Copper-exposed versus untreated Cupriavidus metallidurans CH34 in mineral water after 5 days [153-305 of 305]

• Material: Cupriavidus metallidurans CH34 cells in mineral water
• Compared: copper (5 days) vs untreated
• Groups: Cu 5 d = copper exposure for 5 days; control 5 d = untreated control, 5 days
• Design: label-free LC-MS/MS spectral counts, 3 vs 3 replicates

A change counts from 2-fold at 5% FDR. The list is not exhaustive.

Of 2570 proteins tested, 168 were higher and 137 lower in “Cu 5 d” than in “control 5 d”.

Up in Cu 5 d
• Rmet_2215 – Rhodanese-related sulfurtransferase | 5.3×, 3/3 agree
• copC2 – Copper resistance C protein | 5.3×, 3/3 agree
• Rmet_0109 – 2-hydroxychromene-2-carboxylate isomerase | 5.2×, 3/3 agree
• cysD – ATP-sulfurylase small subunit | 5.2×, 3/3 agree
• copC1 – CopC Copper resistance protein, ''E set domains'' superfamily CopC Cu(II) binding protein | 5.2×, 3/3 agree
• aceA – Isocitrase | 4.8×, 3/3 agree
• pilM – Type IV pilus assembly protein PilM | 4.7×, 3/3 agree
• Rmet_2161 – Piwi domain-containing protein | 4.7×, 3/3 agree
• thiO – Thiamine biosynthesis oxidoreductase | 4.7×, 3/3 agree
• phnC2 – Phosphonates import ATP-binding protein PhnC 2 | 4.6×, 3/3 agree
• ggt – Glutathione hydrolase proenzyme | 4.5×, 3/3 agree
• cysH – 5'-adenylylsulfate reductase | 4.5×, 3/3 agree
• uspA5 – Universal stress protein | 4.4×, 3/3 agree
• recN – DNA repair protein RecN | 4.4×, 3/3 agree
• rimO – Ribosomal protein uS12 methylthiotransferase RimO | 4.2×, 3/3 agree
• pilH – Type IV pilus response regulator PilH | 4×, 3/3 agree
• merA – Mercuric reductase | 4×, 3/3 agree
• Rmet_0683 – Smr protein/MutS2 C-terminal | 3.9×, 3/3 agree
• Rmet_0550 – PPK2 domain-containing protein | 3.9×, 3/3 agree
• cfa – Cyclopropane-fatty-acyl-phospholipid synthase | 3.9×, 3/3 agree
• yheS – Putative fused transporter subunits of ABC superfamily: ATP-binding components | 3.9×, 3/3 agree
• pilU – PilU, Type IV pilus twitching motility protein | 3.8×, 3/3 agree
• Rmet_1394 – Acyl-CoA-binding protein | 3.8×, 3/3 agree
• Rmet_0372 – Import inner membrane translocase, subunit Tim44 | 3.7×, 3/3 agree
• metE – 5-methyltetrahydropteroyltriglutamate--homocysteine methyltransferase | 3.7×, 3/3 agree
• gstN – Glutathione s-transferase protein | 3.7×, 3/3 agree
• Rmet_3896 – Thiamine pyrophosphate(TPP)-requiring enzyme | 3.7×, 3/3 agree
• bhmT – Homocysteine S-methyltransferase | 3.6×, 3/3 agree
• Rmet_1807 – ADP-glucose pyrophosphorylase | 3.6×, 3/3 agree
• scpA – Chromosome segregation and condensation protein ScpA | 3.5×, 3/3 agree
• fbp2 – Fructose-1,6-bisphosphatase class 1 2 | 3.5×, 3/3 agree
• Rmet_2022 – Enoyl-CoA hydratase/isomerase | 3.4×, 3/3 agree
• hoxW – ((NiFe) hydrogenase C-terminal protease) | 3.4×, 3/3 agree
• ptxD – Phosphonate dehydrogenase (NAD-dependent phosphite dehydrogenase) | 3.4×, 3/3 agree
• ispG – 4-hydroxy-3-methylbut-2-en-1-yl diphosphate synthase (flavodoxin) | 3.4×, 3/3 agree
• Rmet_1852 – Acyl-CoA dehydrogenase | 3.3×, 3/3 agree
• Rmet_1150 – TRAP dicarboxylate transporter, DctP subunit | 3.3×, 3/3 agree
• Rmet_0077 – Ferritin-like domain-containing protein | 3.3×, 3/3 agree
• Rmet_5280 – Uncharacterized protein | 3.2×, 3/3 agree
• hypA – Hydrogenase maturation factor HypA | 3.2×, 3/3 agree
• Rmet_1644 – Metallo-beta-lactamase-like protein | 3.2×, 3/3 agree
• pilA – Type IV pilus structural subunit PilA | 3.2×, 3/3 agree
• cysN – Sulfate adenylyltransferase | 3.1×, 3/3 agree
• hmyC – Heavy metal cation tricomponent efflux outer membrane porin HmyC (CzcC-like) | 3.1×, 3/3 agree
• Rmet_0802 – Putative ABC-type transporter glycine betaine/L-proline transporter, ATPase subunit, ATPase component: QAT family | 2.9×, 3/3 agree
• Rmet_4840 – Putative ABC transporter, periplasmic binding component involved in Fe3+ transport | 2.9×, 3/3 agree
• phnF – Putative DNA-binding transcriptional regulator of phosphonate uptake and biodegradation | 2.7×, 3/3 agree
• phcR – Histidine kinase | 2.7×, 3/3 agree
• Rmet_5788 – DSBA oxidoreductase | 2.6×, 3/3 agree
• phaP – Phasin (PHA-granule associated protein) | 2.6×, 3/3 agree
• Rmet_0119 – tRNA_edit domain-containing protein | 2.6×, 3/3 agree
• Rmet_2547 – 2OG-FeII_Oxy_3 domain-containing protein | 2.6×, 3/3 agree
• acnB – Aconitate hydratase B | 2.6×, 3/3 agree
• edd – Phosphogluconate dehydratase | 2.6×, 3/3 agree
• ftsZ – Cell division protein FtsZ | 2.5×, 3/3 agree
• hypD2 – Hydrogenase maturation factor | 2.5×, 3/3 agree
• rpsS – Small ribosomal subunit protein uS19 | 2.4×, 3/3 agree
• rplT – Large ribosomal subunit protein bL20 | 2.4×, 3/3 agree
• gdhA – Glutamate dehydrogenase | 2.4×, 3/3 agree
• Rmet_6080 – Uncharacterized protein | 2.3×, 3/3 agree
• rhlE – RNA helicase | 2.3×, 3/3 agree
• clpA – ATPase and specificity subunit of ClpA-ClpP ATP-dependent serine protease, chaperone activity | 2.3×, 3/3 agree
• cbbP – Phosphoribulokinase | 2.3×, 3/3 agree
• Rmet_5065 – Activator of Hsp90 ATPase homologue 1/2-like C-terminal domain-containing protein | 2.3×, 3/3 agree
• Rmet_1452 – Putative phosphoenolpyruvate synthase regulatory protein | 2.3×, 3/3 agree
• rplD – Large ribosomal subunit protein uL4 | 2.3×, 3/3 agree
• Rmet_0192 – Putative type-4 fimbrial biogenesis pilY1-related protein | 2.3×, 3/3 agree
• pckG – Phosphoenolpyruvate carboxykinase | 2.2×, 3/3 agree
• minE – Cell division topological specificity factor | 2.2×, 3/3 agree
• hypF2 – Carbamoyltransferase HypF | 2.2×, 3/3 agree
• Rmet_3151 – Molybdopterin oxidoreductase | 2.2×, 3/3 agree
• Rmet_3902 – Putative short-chain dehydrogenase | 2.2×, 3/3 agree
• ftsH – ATP-dependent zinc metalloprotease FtsH | 2.2×, 3/3 agree
• nirS – Nitrite reductase (Cytochrome cd1) (Cytochrome oxidase) (Hydroxylamine reductase) | 2.2×, 3/3 agree
• gltD – Glutamate synthase, 4Fe-4S protein, small subunit | 2.2×, 3/3 agree
• pepM – Phosphoenolpyruvate mutase | 2.1×, 3/3 agree
• rpsG – Small ribosomal subunit protein uS7 | 2.1×, 3/3 agree
• ppiD – Peptidyl-prolyl cis-trans isomerase | 2.1×, 3/3 agree
• bioA – Adenosylmethionine-8-amino-7-oxononanoate aminotransferase | 2.1×, 3/3 agree
• phnW – 2-aminoethylphosphonate--pyruvate transaminase | 2.1×, 3/3 agree
• nadC – Quinolinate phosphoribosyltransferase [decarboxylating] | 2.1×, 3/3 agree
• Rmet_0094 – DUF883 domain-containing protein | 2.1×, 3/3 agree
• gabD – Succinate-semialdehyde dehydrogenase | 2×, 3/3 agree
• clpX – ATP-dependent Clp protease ATP-binding subunit ClpX | 2×, 3/3 agree
• Rmet_0984 – VWA domain-containing protein | 2×, 3/3 agree
• serC – Phosphoserine aminotransferase | 2×, 3/3 agree
• Rmet_0904 – Glycosyltransferase, group 1 | 2×, 3/3 agree
• phoB – Phosphate regulon transcriptional regulatory protein PhoB | 2×, 3/3 agree

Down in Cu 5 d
• metXS – Homoserine O-succinyltransferase | 4.3×, 3/3 agree
• relA – (P)ppGpp synthetase I/GTP pyrophosphokinase | 4.3×, 3/3 agree
• Rmet_1707 – PPK2 domain-containing protein | 4.3×, 3/3 agree
• Rmet_0214 – Long-chain-fatty-acid--CoA ligase (Long-chain acyl-CoA synthetase) | 4.3×, 3/3 agree
• rhsA – Rhs-related transmembrane protein | 4.2×, 3/3 agree
• rseA – Anti-sigma factor, negative regulator of sigma24 activity | 4.2×, 3/3 agree
• Rmet_4782 – Putative aldo/keto reductase, oxydireductase | 4.2×, 3/3 agree
• mmfD – Secreted protein (Tn6048) | 4.1×, 3/3 agree
• dmpC – 2-hydroxymuconic semialdehyde dehydrogenase (HMSD)(Protein belongs to CMGI-2) | 4×, 3/3 agree
• paaK – Phenylacetate--CoA ligase | 4×, 3/3 agree
• Rmet_5773 – EF-hand domain-containing protein | 4×, 3/3 agree
• Rmet_4872 – BON domain-containing protein | 4×, 3/3 agree
• Rmet_4688 – Uncharacterized protein | 4×, 3/3 agree
• Rmet_2373 – Uncharacterized protein | 3.7×, 3/3 agree
• Rmet_5655 – Lipoprotein | 3.7×, 3/3 agree
• bcsG – Putative endoglucanase involved in cellulose biosynthesis | 3.6×, 3/3 agree
• Rmet_0698 – Putative hemolysin-related protein | 3.6×, 3/3 agree
• Rmet_0996 – Peptidase S8 and S53, subtilisin, kexin, sedolisin | 3.5×, 3/3 agree
• dppA – Periplasmic dipeptide transport protein (ABC-type dipeptide transport system, periplasmic component) | 3.4×, 3/3 agree
• Rmet_3219 – Carbohydrate-binding family V/XII | 3.4×, 3/3 agree
• upp – Uracil phosphoribosyltransferase | 3.4×, 3/3 agree
• atpB – ATP synthase subunit a | 3.4×, 3/3 agree
• Rmet_5354 – DUF3300 domain-containing protein | 3.3×, 3/3 agree
• Rmet_0663 – TPM_phosphatase domain-containing protein | 3.3×, 3/3 agree
• pldB – Lysophospholipase | 3.3×, 3/3 agree
• Rmet_2450 – Uncharacterized protein | 3.3×, 3/3 agree
• coxL – Putative carbon-monoxide dehydrogenase, large subunt | 3.3×, 3/3 agree
• petA – Ubiquinol-cytochrome c reductase iron-sulfur subunit | 3.2×, 3/3 agree
• Rmet_4638 – Putative Glycosyl hydrolase, BNR repeat protein | 3.2×, 3/3 agree
• Rmet_2691 – AB hydrolase-1 domain-containing protein | 3.1×, 3/3 agree
• Rmet_0086 – Putative sulfurtransferase (Rhodanese-like protein) | 3.1×, 3/3 agree
• psd – Phosphatidylserine decarboxylase proenzyme | 3.1×, 3/3 agree
• gdhB – Glutamate dehydrogenase | 3.1×, 3/3 agree
• Rmet_0980 – Lipoprotein transmembrane | 3.1×, 3/3 agree
• Rmet_4689 – Uncharacterized protein | 3×, 3/3 agree
• Rmet_1048 – Alpha-E domain-containing protein | 3×, 3/3 agree
• coxI – Carbon monoxide dehydrogenase accessory protein | 3×, 3/3 agree
• Rmet_3730 – FUSC family protein | 2.9×, 3/3 agree
• Rmet_0690 – Putative amino-acid-binding periplasmic abc transporter protein | 2.9×, 3/3 agree
• Rmet_1047 – CP_ATPgrasp_1 domain-containing protein | 2.9×, 3/3 agree
• Rmet_1470 – 7-cyano-7-deazaguanine synthase | 2.8×, 3/3 agree
• Rmet_5352 – Uncharacterized protein | 2.8×, 3/3 agree
• yflS – Anion transporter | 2.8×, 3/3 agree
• murG – UDP-N-acetylglucosamine--N-acetylmuramyl-(pentapeptide) pyrophosphoryl-undecaprenol N-acetylglucosamine transferase | 2.8×, 3/3 agree
• Rmet_0102 – Transcriptional regulator, MerR-family | 2.8×, 3/3 agree
• Rmet_4847 – Putative transporter, YidE/YbjL duplication | 2.7×, 3/3 agree
• Rmet_4890 – M20_dimer domain-containing protein | 2.7×, 3/3 agree
• patR – Transcriptional regulatory protein with helix-turn-helix motif, Fis-type (Belongs to CMGI-2) | 2.5×, 3/3 agree
• folE – GTP cyclohydrolase I | 2.5×, 3/3 agree
• Rmet_2448 – LUD_dom domain-containing protein | 2.5×, 3/3 agree
• nit – Nitrilase | 2.4×, 3/3 agree
• Rmet_4756 – 17kDa_Anti_2 domain-containing protein | 2.4×, 3/3 agree
• codA – Cytosine deaminase | 2.4×, 3/3 agree
• Rmet_5267 – Putative alpha/beta hydrolase putative prolyl aminopeptidase | 2.3×, 3/3 agree
• Rmet_4200 – Lipoprotein | 2.3×, 3/3 agree
• glpK – Glycerol kinase | 2.3×, 3/3 agree
• ribD – Riboflavin biosynthesis protein RibD | 2.2×, 3/3 agree
• livK1 – Leucine/isoleucine/valine transporter subunit, periplasmic-binding component of ABC superfamily | 2.1×, 3/3 agree
• Rmet_5000 – DUF1254 domain-containing protein | 2.1×, 3/3 agree
• Rmet_0218 – ABC-type transporter, periplasmic component: HAAT family | 2.1×, 3/3 agree
• ykgE – Putative hydroxyacid oxidoreductase (Fe-S centre) | 2.1×, 3/3 agree
• Rmet_1600 – NAD(P)/FAD-dependent oxidoreductase | 2.1×, 3/3 agree
• yidC – Membrane protein insertase YidC | 2.1×, 3/3 agree
• secD – Protein translocase subunit SecD | 2×, 3/3 agree
• Rmet_1868 – Peptidyl-prolyl cis-trans isomerase | 2×, 3/3 agree